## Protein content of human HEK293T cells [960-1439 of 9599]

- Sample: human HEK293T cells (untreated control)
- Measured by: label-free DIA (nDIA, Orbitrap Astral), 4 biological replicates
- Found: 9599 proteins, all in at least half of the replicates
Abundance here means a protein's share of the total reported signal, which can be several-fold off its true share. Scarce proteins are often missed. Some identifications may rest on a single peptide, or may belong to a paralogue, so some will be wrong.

AP-1 complex subunit beta-1 (AP1B1): 0.018%; SH3 domain-binding glutamic acid-rich-like protein 3 (SH3BGRL3): 0.018%; Nucleoprotein TPR (TPR): 0.018%; Phosphatidylinositol 4-kinase alpha (PI4KA): 0.018%; Collagen alpha-3(IX) chain (COL9A3): 0.018%; Very-long-chain (3R)-3-hydroxyacyl-CoA dehydratase 3 (HACD3): 0.018%; Adipose-secreted signaling protein (ADISSP): 0.018%; Mitochondrial-processing peptidase subunit beta (PMPCB): 0.018%; Epoxide hydrolase 1 (EPHX1): 0.018%; Serine/threonine-protein phosphatase PP1-beta catalytic subunit (PPP1CB): 0.018%; Glutathione S-transferase Mu 5 (GSTM5): 0.018%; Nascent polypeptide-associated complex subunit alpha-2 (NACA2): 0.018%; Zinc phosphodiesterase ELAC protein 2 (ELAC2): 0.018%; Cytoplasmic dynein 1 intermediate chain 2 (DYNC1I2): 0.018%; ATP-dependent 6-phosphofructokinase, muscle type (PFKM): 0.018%; Ran-binding protein 3 (RANBP3): 0.018%; Phosphatidylinositol transfer protein beta isoform (PITPNB): 0.018%; Transcription factor A, mitochondrial (TFAM): 0.018%; Mitochondrial import receptor subunit TOM22 homolog (TOMM22): 0.018%; Thyroid hormone receptor-associated protein 3 (THRAP3): 0.018%; Aldehyde dehydrogenase X, mitochondrial (ALDH1B1): 0.017%; 26S proteasome non-ATPase regulatory subunit 8 (PSMD8): 0.017%; Ataxin-10 (ATXN10): 0.017%; Histone H2A type 2-B (H2AC21): 0.017%; Coatomer subunit zeta-1 (COPZ1): 0.017%; Serine/threonine-protein phosphatase PGAM5, mitochondrial (PGAM5): 0.017%; MICOS complex subunit MIC19 (CHCHD3): 0.017%; Clathrin interactor 1 (CLINT1): 0.017%.
Dihydrolipoyllysine-residue acetyltransferase component of pyruvate dehydrogenase complex, mitochondrial (DLAT): 0.017%; DnaJ homolog subfamily B member 1 (DNAJB1): 0.017%; Ribonucleoside-diphosphate reductase subunit M2 (RRM2): 0.017%; Glycogen phosphorylase, brain form (PYGB): 0.017%; Protein FAM3C (FAM3C): 0.017%; ADP-ribosylation factor-like protein 3 (ARL3): 0.017%; Dihydropyrimidinase-related protein 2 (DPYSL2): 0.017%; Inositol-3-phosphate synthase 1 (ISYNA1): 0.017%; PC4 and SFRS1-interacting protein (PSIP1): 0.017%; Glycolipid transfer protein (GLTP): 0.017%; Nuclear pore complex protein Nup107 (NUP107): 0.017%; Prefoldin subunit 3 (VBP1): 0.017%; Tubulin--tyrosine ligase-like protein 12 (TTLL12): 0.017%; pre-rRNA 2'-O-ribose RNA methyltransferase FTSJ3 (FTSJ3): 0.017%; Very-long-chain 3-oxoacyl-CoA reductase (HSD17B12): 0.017%; Protein phosphatase 3 catalytic subunit alpha (PPP3CA): 0.017%; Tyrosine-protein phosphatase non-receptor type 1 (PTPN1): 0.017%; Glutathione S-transferase LANCL1 (LANCL1): 0.017%; Exosome complex exonuclease RRP44 (DIS3): 0.017%; Ras-related protein Rab-1A (RAB1A): 0.017%; Calcineurin subunit B type 2 (PPP3R2): 0.017%; Copine-3 (CPNE3): 0.017%; Nuclear cap-binding protein subunit 1 (NCBP1): 0.017%; Ribosome maturation protein SBDS (SBDS): 0.017%; Structural maintenance of chromosomes protein 4 (SMC4): 0.017%; Mitogen-activated protein kinase 15 (MAPK15): 0.017%; 5'-3' exoribonuclease 2 (XRN2): 0.017%; Proteasome subunit beta type-4 (PSMB4): 0.017%.
F-actin-capping protein subunit alpha-2 (CAPZA2): 0.017%; Far upstream element-binding protein 3 (FUBP3): 0.017%; Sorting nexin-1 (SNX1): 0.017%; Apoptotic chromatin condensation inducer in the nucleus (ACIN1): 0.017%; Peptidyl-prolyl cis-trans isomerase D (PPID): 0.017%; Transportin-2 (TNPO2): 0.017%; Programmed cell death protein 10 (PDCD10): 0.017%; C-Jun-amino-terminal kinase-interacting protein 3 (MAPK8IP3): 0.017%; Eukaryotic translation initiation factor 4 gamma 2 (EIF4G2): 0.017%; Peflin (PEF1): 0.017%; Dynamin-2 (DNM2): 0.017%; 26S proteasome non-ATPase regulatory subunit 6 (PSMD6): 0.017%; GTP-binding protein 4 (GTPBP4): 0.017%; Coatomer subunit gamma-1 (COPG1): 0.017%; Chromatin target of PRMT1 protein (CHTOP): 0.017%; Adenosine kinase (ADK): 0.017%; Dihydrolipoyllysine-residue succinyltransferase component of 2-oxoglutarate dehydrogenase complex, mitochondrial (DLST): 0.016%; ATP-dependent RNA helicase DDX19A (DDX19A): 0.016%; DNA-directed RNA polymerases I and III subunit RPAC1 (POLR1C): 0.016%; General vesicular transport factor p115 (USO1): 0.016%; RRP12-like protein (RRP12): 0.016%; NADH dehydrogenase [ubiquinone] 1 alpha subcomplex subunit 13 (NDUFA13): 0.016%; Diablo IAP-binding mitochondrial protein (DIABLO): 0.016%; RNA 2'-O-methyltransferase FBLL1 (FBLL1): 0.016%; Aminopeptidase B (RNPEP): 0.016%; Regulator of nonsense transcripts 1 (UPF1): 0.016%; Serine/threonine-protein phosphatase 2A catalytic subunit alpha isoform (PPP2CA): 0.016%; Exosome complex component RRP41 (EXOSC4): 0.016%.
Protein phosphatase methylesterase 1 (PPME1): 0.016%; Aflatoxin B1 aldehyde reductase member 2 (AKR7A2): 0.016%; Protein FAM98B (FAM98B): 0.016%; Tetratricopeptide repeat protein 1 (TTC1): 0.016%; Signal peptidase complex catalytic subunit SEC11A (SEC11A): 0.016%; Thymidylate kinase (DTYMK): 0.016%; Cold-inducible RNA-binding protein (CIRBP): 0.016%; Cytoplasmic dynein 1 light intermediate chain 2 (DYNC1LI2): 0.016%; GTPase RhebL1 (RHEBL1): 0.016%; Pyrroline-5-carboxylate reductase 2 (PYCR2): 0.016%; Heterogeneous nuclear ribonucleoprotein U-like protein 1 (HNRNPUL1): 0.016%; Dolichol-phosphate mannosyltransferase subunit 1 (DPM1): 0.016%; Stalled ribosome sensor GCN1 (GCN1): 0.016%; Serine/arginine-rich splicing factor 11 (SRSF11): 0.016%; Ras-related protein Rab-14 (RAB14): 0.016%; Rab GDP dissociation inhibitor alpha (GDI1): 0.016%; ATP-dependent RNA helicase DDX42 (DDX42): 0.016%; SRA stem-loop-interacting RNA-binding protein, mitochondrial (SLIRP): 0.016%; DNA mismatch repair protein Msh2 (MSH2): 0.016%; U6 snRNA-associated Sm-like protein LSm3 (LSM3): 0.016%; Ragulator complex protein LAMTOR5 (LAMTOR5): 0.016%; Enoyl-CoA delta isomerase 1, mitochondrial (ECI1): 0.016%; HEAT repeat-containing protein 1 (HEATR1): 0.016%; c-Myc-binding protein (MYCBP): 0.016%; Negative elongation factor B (NELFB): 0.016%; Twinfilin-2 (TWF2): 0.016%; Elongation factor G, mitochondrial (GFM1): 0.016%; Peptidyl-prolyl cis-trans isomerase H (PPIH): 0.016%.
NADH dehydrogenase [ubiquinone] 1 beta subcomplex subunit 11, mitochondrial (NDUFB11): 0.016%; Methionine adenosyltransferase 2 subunit beta (MAT2B): 0.016%; RNA-binding protein 4 (RBM4): 0.016%; V-type proton ATPase subunit B, brain isoform (ATP6V1B2): 0.016%; Phosphoserine phosphatase (PSPH): 0.016%; Small ribosomal subunit protein mS29 (DAP3): 0.016%; Metastasis-associated protein MTA2 (MTA2): 0.016%; Protein transport protein Sec31A (SEC31A): 0.016%; EH domain-containing protein 4 (EHD4): 0.015%; Vigilin (HDLBP): 0.015%; Protein enabled homolog (ENAH): 0.015%; RNA-binding protein FXR1 (FXR1): 0.015%; Large proline-rich protein BAG6 (BAG6): 0.015%; Actin-related protein 2/3 complex subunit 5-like protein (ARPC5L): 0.015%; Platelet-activating factor acetylhydrolase IB subunit beta (PAFAH1B1): 0.015%; KH domain-containing RNA-binding protein QKI (QKI): 0.015%; V-type proton ATPase subunit d 1 (ATP6V0D1): 0.015%; Methylosome protein WDR77 (WDR77): 0.015%; Reticulocalbin-1 (RCN1): 0.015%; 3-mercaptopyruvate sulfurtransferase (MPST): 0.015%; Small nuclear ribonucleoprotein F (SNRPF): 0.015%; Isochorismatase domain-containing protein 1 (ISOC1): 0.015%; Transducin beta-like protein 3 (TBL3): 0.015%; Procollagen galactosyltransferase 1 (COLGALT1): 0.015%; Phosphatidylinositol 4,5-bisphosphate 3-kinase catalytic subunit gamma isoform (PIK3CG): 0.015%; Serine/threonine-protein phosphatase 5 (PPP5C): 0.015%; Cell cycle and apoptosis regulator protein 2 (CCAR2): 0.015%; Protein transport protein Sec24C (SEC24C): 0.015%.
2',5'-phosphodiesterase 12 (PDE12): 0.015%; U6 snRNA-associated Sm-like protein LSm4 (LSM4): 0.015%; DNA mismatch repair protein Msh6 (MSH6): 0.015%; F-box-like/WD repeat-containing protein TBL1XR1 (TBL1XR1): 0.015%; Endothelial differentiation-related factor 1 (EDF1): 0.015%; Actin-related protein 2/3 complex subunit 3 (ARPC3): 0.015%; Insulin-like growth factor 2 mRNA-binding protein 2 (IGF2BP2): 0.015%; Small glutamine-rich tetratricopeptide repeat-containing protein alpha (SGTA): 0.015%; Solute carrier family 2, facilitated glucose transporter member 1 (SLC2A1): 0.015%; Serine/threonine-protein phosphatase 2A 55 kDa regulatory subunit B alpha isoform (PPP2R2A): 0.015%; SWI/SNF-related matrix-associated actin-dependent regulator of chromatin subfamily A member 5 (SMARCA5): 0.015%; Structural maintenance of chromosomes protein 3 (SMC3): 0.015%; Dynein light chain 1, cytoplasmic (DYNLL1): 0.015%; Transmembrane protein 43 (TMEM43): 0.015%; Translation machinery-associated protein 7B (TMA7B): 0.015%; RNA-binding protein RO60 (RO60): 0.015%; Anamorsin (CIAPIN1): 0.015%; Structural maintenance of chromosomes protein 1A (SMC1A): 0.015%; UMP-CMP kinase (CMPK1): 0.015%; Prelamin-A/C (LMNA): 0.015%; Cytosolic non-specific dipeptidase (CNDP2): 0.015%; Retinol dehydrogenase 11 (RDH11): 0.015%; AP-3 complex subunit beta-1 (AP3B1): 0.015%; Serine/threonine-protein phosphatase 2B catalytic subunit beta isoform (PPP3CB): 0.015%; Cleavage stimulation factor subunit 2 (CSTF2): 0.015%; DNA repair protein XRCC1 (XRCC1): 0.015%; BRCA2 and CDKN1A-interacting protein (BCCIP): 0.015%; Fatty acyl-CoA reductase 1 (FAR1): 0.015%.
DnaJ homolog subfamily C member 9 (DNAJC9): 0.015%; Carbonyl reductase [NADPH] 3 (CBR3): 0.015%; Mitochondrial import receptor subunit TOM34 (TOMM34): 0.015%; Sorting nexin-2 (SNX2): 0.015%; DnaJ homolog subfamily A member 2 (DNAJA2): 0.015%; Xaa-Pro aminopeptidase 1 (XPNPEP1): 0.015%; 3-hydroxyisobutyryl-CoA hydrolase, mitochondrial (HIBCH): 0.015%; Alpha-aminoadipic semialdehyde dehydrogenase (ALDH7A1): 0.015%; NEDD4-binding protein 1 (N4BP1): 0.015%; KRR1 small subunit processome component homolog (KRR1): 0.015%; Copper transport protein ATOX1 (ATOX1): 0.015%; COP9 signalosome complex subunit 4 (COPS4): 0.015%; Cytoplasmic FMR1-interacting protein 1 (CYFIP1): 0.015%; Malignant T-cell-amplified sequence 1 (MCTS1): 0.015%; Exosome RNA helicase MTR4 (MTREX): 0.015%; U6 snRNA-associated Sm-like protein LSm6 (LSM6): 0.015%; Integrin beta-6 (ITGB6): 0.015%; RNA-binding protein 4B (RBM4B): 0.015%; Adenosine 5'-monophosphoramidase HINT2 (HINT2): 0.015%; E3 ubiquitin-protein ligase CHIP (STUB1): 0.015%; Fatty acid CoA ligase Acsl3 (ACSL3): 0.014%; Cytoskeleton-associated protein 5 (CKAP5): 0.014%; Bystin (BYSL): 0.014%; Superoxide dismutase [Mn], mitochondrial (SOD2): 0.014%; NADH-ubiquinone oxidoreductase 75 kDa subunit, mitochondrial (NDUFS1): 0.014%; L-xylulose reductase (DCXR): 0.014%; Mitochondrial proton/calcium exchanger protein (LETM1): 0.014%; Sorbitol dehydrogenase (SORD): 0.014%.
Inositol monophosphatase 1 (IMPA1): 0.014%; Band 4.1-like protein 2 (EPB41L2): 0.014%; ADP-ribosylation factor 6 (ARF6): 0.014%; DnaJ homolog subfamily B member 11 (DNAJB11): 0.014%; RNA cytosine C(5)-methyltransferase NSUN2 (NSUN2): 0.014%; Extended synaptotagmin-1 (ESYT1): 0.014%; WD repeat-containing protein 43 (WDR43): 0.014%; Vesicle-associated membrane protein-associated protein B/C (VAPB): 0.014%; Nuclear mitotic apparatus protein 1 (NUMA1): 0.014%; Myeloid-derived growth factor (MYDGF): 0.014%; Tumor protein D52 (TPD52): 0.014%; Vacuolar protein sorting-associated protein VTA1 homolog (VTA1): 0.014%; Endoplasmic reticulum resident protein 44 (ERP44): 0.014%; Tubulin alpha-3C chain (TUBA3C/TUBA3D): 0.014%; Catalase (CAT): 0.014%; Vacuolar protein sorting-associated protein 4B (VPS4B): 0.014%; Probable ATP-dependent RNA helicase DDX46 (DDX46): 0.014%; Prefoldin subunit 5 (PFDN5): 0.014%; U6 snRNA-associated Sm-like protein LSm5 (LSM5): 0.014%; Eukaryotic translation initiation factor 2 subunit 2 (EIF2S2): 0.014%; U5 small nuclear ribonucleoprotein 40 kDa protein (SNRNP40): 0.014%; Plectin (PLEC): 0.014%; Sorting nexin-5 (SNX5): 0.014%; NADH dehydrogenase [ubiquinone] 1 alpha subcomplex subunit 8 (NDUFA8): 0.014%; SWI/SNF complex subunit SMARCC1 (SMARCC1): 0.014%; 5'-3' exonuclease PLD3 (PLD3): 0.014%; Replication factor C subunit 5 (RFC5): 0.014%; Ribosome biogenesis regulatory protein homolog (RRS1): 0.014%.
V-type proton ATPase catalytic subunit A (ATP6V1A): 0.014%; Reticulon-3 (RTN3): 0.014%; Cytoplasmic FMR1-interacting protein 2 (CYFIP2): 0.014%; ADP-ribosylation factor-like protein 2 (ARL2): 0.014%; Mesencephalic astrocyte-derived neurotrophic factor (MANF): 0.014%; Succinate--CoA ligase [ADP/GDP-forming] subunit alpha, mitochondrial (SUCLG1): 0.014%; Translation initiation factor eIF2B subunit alpha (EIF2B1): 0.014%; Ribosome production factor 2 homolog (RPF2): 0.014%; Serine/arginine repetitive matrix protein 1 (SRRM1): 0.014%; NAD(P)H-hydrate epimerase (NAXE): 0.014%; Cysteine and histidine-rich domain-containing protein 1 (CHORDC1): 0.014%; Nuclear pore complex protein Nup50 (NUP50): 0.014%; EH domain-containing protein 3 (EHD3): 0.014%; Acylamino-acid-releasing enzyme (APEH): 0.014%; COP9 signalosome complex subunit 1 (GPS1): 0.014%; Trafficking protein particle complex subunit 3 (TRAPPC3): 0.014%; NSFL1 cofactor p47 (NSFL1C): 0.014%; BolA-like protein 2 (BOLA2): 0.014%; Inosine triphosphate pyrophosphatase (ITPA): 0.014%; Synapse-associated protein 1 (SYAP1): 0.014%; Ras suppressor protein 1 (RSU1): 0.014%; Spliceosome associated factor 3, U4/U6 recycling protein (SART3): 0.014%; Cullin-4A (CUL4A): 0.014%; Importin-9 (IPO9): 0.014%; Transmembrane emp24 domain-containing protein 9 (TMED9): 0.014%; Thioredoxin reductase 1, cytoplasmic (TXNRD1): 0.014%; Ragulator complex protein LAMTOR3 (LAMTOR3): 0.014%; Lon protease homolog, mitochondrial (LONP1): 0.014%.
Signal recognition particle subunit SRP68 (SRP68): 0.014%; DNA (cytosine-5)-methyltransferase 1 (DNMT1): 0.014%; Mannose-P-dolichol utilization defect 1 protein (MPDU1): 0.014%; H/ACA ribonucleoprotein complex subunit DKC1 (DKC1): 0.014%; Haloacid dehalogenase-like hydrolase domain-containing 5 (HDHD5): 0.014%; MOB kinase activator 1B (MOB1B): 0.014%; Programmed cell death protein 6 (PDCD6): 0.014%; Protein CutA (CUTA): 0.014%; Cytochrome c oxidase copper chaperone (COX17): 0.014%; Nesprin-1 (SYNE1): 0.014%; Guanine nucleotide-binding protein G(i) subunit alpha-3 (GNAI3): 0.014%; 5-hydroxymethyl-dUMP N-hydrolase (DNPH1): 0.014%; Drebrin-like protein (DBNL): 0.014%; Signal recognition particle subunit SRP72 (SRP72): 0.014%; Cytochrome c oxidase subunit NDUFA4 (NDUFA4): 0.014%; Pre-mRNA-processing factor 6 (PRPF6): 0.014%; COP9 signalosome complex subunit 2 (COPS2): 0.014%; Transmembrane emp24 domain-containing protein 10 (TMED10): 0.014%; Luc7-like protein 3 (LUC7L3): 0.014%; U6 snRNA-associated Sm-like protein LSm8 (LSM8): 0.014%; Pachytene checkpoint protein 2 homolog (TRIP13): 0.014%; 5'-deoxynucleotidase HDDC2 (HDDC2): 0.014%; Ribosomal RNA processing protein 1 homolog B (RRP1B): 0.014%; Spectrin beta chain, non-erythrocytic 1 (SPTBN1): 0.013%; Cystathionine beta-synthase (CBS): 0.013%; Serine/threonine-protein kinase PAK 2 (PAK2): 0.013%; NADH dehydrogenase [ubiquinone] 1 beta subcomplex subunit 10 (NDUFB10): 0.013%; DNA-directed RNA polymerase II subunit RPB11-b1 (POLR2J2): 0.013%.
Translin-associated protein X (TSNAX): 0.013%; CDGSH iron-sulfur domain-containing protein 2 (CISD2): 0.013%; Double-stranded RNA-specific adenosine deaminase (ADAR): 0.013%; Clathrin light chain B (CLTB): 0.013%; Large ribosomal subunit protein mL46 (MRPL46): 0.013%; Stromal cell-derived factor 2-like protein 1 (SDF2L1): 0.013%; Tubulin-specific chaperone E (TBCE): 0.013%; Crk-like protein (CRKL): 0.013%; Probable ATP-dependent RNA helicase DDX56 (DDX56): 0.013%; Histone deacetylase 2 (HDAC2): 0.013%; Damage-control phosphatase ARMT1 (ARMT1): 0.013%; Multiple inositol polyphosphate phosphatase 1 (MINPP1): 0.013%; Protein transport protein Sec23A (SEC23A): 0.013%; Splicing factor 45 (RBM17): 0.013%; N-alpha-acetyltransferase 50 (NAA50): 0.013%; NADH dehydrogenase [ubiquinone] flavoprotein 2, mitochondrial (NDUFV2): 0.013%; Nuclear pore complex protein Nup153 (NUP153): 0.013%; Actin-related protein 2/3 complex subunit 5 (ARPC5): 0.013%; Nucleolar complex protein 3 homolog (NOC3L): 0.013%; Adenosine 5'-monophosphoramidase HINT1 (HINT1): 0.013%; Signal recognition particle subunit SRP54 (SRP54): 0.013%; Cytoplasmic dynein 1 light intermediate chain 1 (DYNC1LI1): 0.013%; AP-3 complex subunit delta-1 (AP3D1): 0.013%; S-phase kinase-associated protein 1 (SKP1): 0.013%; Peptidyl-prolyl cis-trans isomerase-like 1 (PPIL1): 0.013%; 6-phosphogluconolactonase (PGLS): 0.013%; Malectin (MLEC): 0.013%; Hydroxymethylglutaryl-CoA synthase, mitochondrial (HMGCS2): 0.013%.
Methionine aminopeptidase 2 (METAP2): 0.013%; Cell division cycle 5-like protein (CDC5L): 0.013%; E3 ubiquitin/ISG15 ligase TRIM25 (TRIM25): 0.013%; Heme-binding protein 2 (HEBP2): 0.013%; Transcription and mRNA export factor ENY2 (ENY2): 0.013%; Ras-related protein Ral-A (RALA): 0.013%; Calcium-binding protein 39 (CAB39): 0.013%; DNA-directed RNA polymerases I, II, and III subunit RPABC1 (POLR2E): 0.013%; Coatomer subunit gamma-2 (COPG2): 0.013%; THO complex subunit 2 (THOC2): 0.013%; Mitochondrial carrier homolog 2 (MTCH2): 0.013%; NADH dehydrogenase [ubiquinone] 1 alpha subcomplex subunit 2 (NDUFA2): 0.013%; Beta-hexosaminidase subunit beta (HEXB): 0.013%; Delta(3,5)-Delta(2,4)-dienoyl-CoA isomerase, mitochondrial (ECH1): 0.013%; DnaJ homolog subfamily A member 3, mitochondrial (DNAJA3): 0.013%; Guanine nucleotide-binding protein G(s) subunit alpha isoforms XLas (GNAS): 0.013%; Microtubule-associated protein 1 light chain 3 beta 2 (MAP1LC3B2/MAP1LC3B): 0.013%; Galactokinase (GALK1): 0.013%; WW domain-binding protein 11 (WBP11): 0.013%; 2,4-dienoyl-CoA reductase [(3E)-enoyl-CoA-producing], mitochondrial (DECR1): 0.013%; Regulation of nuclear pre-mRNA domain-containing protein 1B (RPRD1B): 0.013%; Monofunctional C1-tetrahydrofolate synthase, mitochondrial (MTHFD1L): 0.013%; Mitochondrial adenyl nucleotide antiporter SLC25A24 (SLC25A24): 0.013%; A-kinase anchor protein 12 (AKAP12): 0.013%; AP-1 complex subunit mu-1 (AP1M1): 0.013%; Aspartate aminotransferase, cytoplasmic (GOT1): 0.013%; Ribosomal protein uL30-like (RPL7L1): 0.013%; Pescadillo homolog (PES1): 0.013%.
Mitochondrial dicarboxylate carrier (SLC25A10): 0.013%; Annexin A7 (ANXA7): 0.013%; E3 ubiquitin-protein ligase RBX1 (RBX1): 0.013%; Aurora kinase C (AURKC): 0.013%; U3 small nucleolar RNA-interacting protein 2 (RRP9): 0.013%; Monocarboxylate transporter 1 (SLC16A1): 0.013%; RNA-binding protein NOB1 (NOB1): 0.013%; AP-2 complex subunit mu (AP2M1): 0.013%; Heterogeneous nuclear ribonucleoprotein U-like protein 2 (HNRNPUL2): 0.013%; Large ribosomal subunit protein mL48 (MRPL48): 0.013%; Protein MIX23 (MIX23): 0.013%; Aldehyde dehydrogenase family 3 member B1 (ALDH3B1): 0.013%; Rho GTPase-activating protein 1 (ARHGAP1): 0.013%; Small ribosomal subunit protein uS7m (MRPS7): 0.013%; Cysteine--tRNA ligase, cytoplasmic (CARS1): 0.013%; Synaptogyrin-2 (SYNGR2): 0.013%; MAPK-interacting and spindle-stabilizing protein-like (MAPK1IP1L): 0.013%; Protein S100-A2 (S100A2): 0.013%; Protein PRRC2C (PRRC2C): 0.013%; Telomerase RNA component interacting RNase (TRIR): 0.013%; Neudesin (NENF): 0.013%; Methylthioribose-1-phosphate isomerase (MRI1): 0.013%; Ataxin-2-like protein (ATXN2L): 0.013%; Protein kinase C and casein kinase substrate in neurons protein 2 (PACSIN2): 0.013%; Replication protein A 14 kDa subunit (RPA3): 0.013%; N-alpha-acetyltransferase 15, NatA auxiliary subunit (NAA15): 0.013%; Saccharopine dehydrogenase-like oxidoreductase (SCCPDH): 0.013%; Serine/threonine-protein kinase 24 (STK24): 0.013%.
Ragulator complex protein LAMTOR1 (LAMTOR1): 0.013%; ATP-dependent 6-phosphofructokinase, liver type (PFKL): 0.013%; ADP/ATP translocase 1 (SLC25A4): 0.013%; Twinfilin-1 (TWF1): 0.013%; Ubiquitin carboxyl-terminal hydrolase isozyme L3 (UCHL3): 0.013%; RNA-binding protein 28 (RBM28): 0.013%; CXXC motif containing zinc binding protein (CZIB): 0.013%; Protein mago nashi homolog (MAGOH): 0.013%; AP-1 complex subunit gamma-1 (AP1G1): 0.013%; Mitochondrial fission 1 protein (FIS1): 0.013%; BUB3-interacting and GLEBS motif-containing protein ZNF207 (ZNF207): 0.013%; Protein FAM136A (FAM136A): 0.013%; Coiled-coil domain-containing protein 124 (CCDC124): 0.013%; Keratin, type II cytoskeletal 8 (KRT8): 0.012%; Ribonucleoprotein PTB-binding 1 (RAVER1): 0.012%; Dehydrogenase/reductase SDR family member 7 (DHRS7): 0.012%; Pyridoxine-5'-phosphate oxidase (PNPO): 0.012%; Calcium-regulated heat-stable protein 1 (CARHSP1): 0.012%; Kinesin-like protein KIF2A (KIF2A): 0.012%; Glutathione S-transferase kappa 1 (GSTK1): 0.012%; Protein RRP5 homolog (PDCD11): 0.012%; Replication factor C subunit 2 (RFC2): 0.012%; Mitochondrial import receptor subunit TOM20 homolog (TOMM20): 0.012%; Histone-arginine methyltransferase CARM1 (CARM1): 0.012%; NADH dehydrogenase [ubiquinone] 1 alpha subcomplex assembly factor 3 (NDUFAF3): 0.012%; 2',3'-cyclic-nucleotide 3'-phosphodiesterase (CNP): 0.012%; Aspartyl aminopeptidase (DNPEP): 0.012%; ADP-ribosylhydrolase ARH3 (ADPRS): 0.012%.
General transcription factor II-I repeat domain-containing protein 2B (GTF2IRD2B): 0.012%; cAMP-dependent protein kinase type II-alpha regulatory subunit (PRKAR2A): 0.012%; UTP--glucose-1-phosphate uridylyltransferase (UGP2): 0.012%; RNA-binding protein 10 (RBM10): 0.012%; Ras-related protein Rab-10 (RAB10): 0.012%; Tyrosine-protein kinase BAZ1B (BAZ1B): 0.012%; Exosome complex component MTR3 (EXOSC6): 0.012%; 3-hydroxyisobutyrate dehydrogenase, mitochondrial (HIBADH): 0.012%; Actin-like protein 6A (ACTL6A): 0.012%; Gamma-glutamylcyclotransferase (GGCT): 0.012%; 60S ribosome subunit biogenesis protein NIP7 homolog (NIP7): 0.012%; RANBP2-like and GRIP domain-containing protein 8 (RGPD8): 0.012%; COP9 signalosome complex subunit 6 (COPS6): 0.012%; Double-stranded RNA-binding protein Staufen homolog 1 (STAU1): 0.012%; Proteasome assembly chaperone 1 (PSMG1): 0.012%; Sorting nexin-3 (SNX3): 0.012%; Nardilysin (NRDC): 0.012%; Glutathione S-transferase Mu 3 (GSTM3): 0.012%; Protein TFG (TFG): 0.012%; Large ribosomal subunit protein bL19m (MRPL19): 0.012%; Acyl-coenzyme A thioesterase 1 (ACOT1): 0.012%; Eukaryotic translation initiation factor 4E-binding protein 1 (EIF4EBP1): 0.012%; DNA-directed RNA polymerases I, II, and III subunit RPABC5 (POLR2L): 0.012%; Hsp70-binding protein 1 (HSPBP1): 0.012%; Small ribosomal subunit protein mS22 (MRPS22): 0.012%; Ras-related protein Rab-21 (RAB21): 0.012%; Ribosome biogenesis protein BRX1 homolog (BRIX1): 0.012%; Lanosterol 14-alpha demethylase (CYP51A1): 0.012%.
Catenin delta-1 (CTNND1): 0.012%; PAT complex subunit CCDC47 (CCDC47): 0.012%; SUMO-activating enzyme subunit 1 (SAE1): 0.012%; Alpha-soluble NSF attachment protein (NAPA): 0.012%; Ubiquitin-conjugating enzyme E2 D3 (UBE2D3): 0.012%; Parathymosin (PTMS): 0.012%; Leukocyte surface antigen CD47 (CD47): 0.012%; Large ribosomal subunit protein uL11m (MRPL11): 0.012%; Pre-mRNA-processing factor 40 homolog A (PRPF40A): 0.012%; PAX3- and PAX7-binding protein 1 (PAXBP1): 0.012%; Proteasome inhibitor PI31 subunit (PSMF1): 0.012%; E3 ubiquitin-protein ligase HUWE1 (HUWE1): 0.012%; Ribose-phosphate pyrophosphokinase 1 (PRPS1): 0.012%; Small acidic protein (SMAP): 0.012%; Nucleolar transcription factor 1 (UBTF): 0.012%; Large ribosomal subunit protein eL43 (RPL37A): 0.012%; S-methyl-5'-thioadenosine phosphorylase (MTAP): 0.012%; Nuclear pore complex protein Nup133 (NUP133): 0.012%; Protein ERGIC-53 (LMAN1): 0.012%; DNA primase small subunit (PRIM1): 0.012%; Protein diaphanous homolog 1 (DIAPH1): 0.012%; Rho-related GTP-binding protein RhoC (RHOC): 0.012%; Ras-related protein Rab-18 (RAB18): 0.012%; Ceramide synthase 2 (CERS2): 0.012%; Methylosome subunit pICln (CLNS1A): 0.012%; Dolichyl pyrophosphate Glc1Man9GlcNAc2 alpha-1,3-glucosyltransferase (ALG8): 0.012%; Cytotoxic granule associated RNA binding protein TIA1 (TIA1): 0.012%; Ubiquitin-conjugating enzyme E2 variant 2 (UBE2V2): 0.012%.
Ubiquilin-4 (UBQLN4): 0.012%; Mucin-12 (MUC12): 0.012%; Serine/threonine-protein kinase OSR1 (OXSR1): 0.012%; Protein unc-45 homolog A (UNC45A): 0.012%; NADH dehydrogenase [ubiquinone] 1 alpha subcomplex subunit 9, mitochondrial (NDUFA9): 0.012%; UDP-glucose 6-dehydrogenase (UGDH): 0.012%; NEDD8-activating enzyme E1 catalytic subunit (UBA3): 0.012%; cAMP-dependent protein kinase type I-alpha regulatory subunit (PRKAR1A): 0.012%; Transcription elongation regulator 1 (TCERG1): 0.012%; Nuclear pore complex protein Nup205 (NUP205): 0.012%; Phosphoribosyl pyrophosphate synthase-associated protein 1 (PRPSAP1): 0.012%; Cyclin-dependent kinase inhibitor 2A (CDKN2A): 0.012%; CCR4-NOT transcription complex subunit 1 (CNOT1): 0.012%; Tubulin-folding cofactor B (TBCB): 0.012%; COMM domain-containing protein 4 (COMMD4): 0.012%; Syntenin-1 (SDCBP): 0.012%; NADH dehydrogenase [ubiquinone] iron-sulfur protein 4, mitochondrial (NDUFS4): 0.012%; Succinate--CoA ligase [GDP-forming] subunit beta, mitochondrial (SUCLG2): 0.012%; Homeobox protein SIX5 (SIX5): 0.011%; Alpha-adducin (ADD1): 0.011%; Nucleolysin TIAR (TIAL1): 0.011%; Putative peptidyl-tRNA hydrolase PTRHD1 (PTRHD1): 0.011%; Protein NDRG3 (NDRG3): 0.011%; Sterol-4-alpha-carboxylate 3-dehydrogenase, decarboxylating (NSDHL): 0.011%; Heat shock 70 kDa protein 14 (HSPA14): 0.011%; Cleavage and polyadenylation specificity factor subunit 3 (CPSF3): 0.011%; Catenin alpha-1 (CTNNA1): 0.011%; Protein LTV1 homolog (LTV1): 0.011%.
Dipeptidyl peptidase 1 (CTSC): 0.011%; Ubiquitin-conjugating enzyme E2 R2 (UBE2R2): 0.011%; U4/U6 small nuclear ribonucleoprotein Prp3 (PRPF3): 0.011%; Large ribosomal subunit protein mL38 (MRPL38): 0.011%.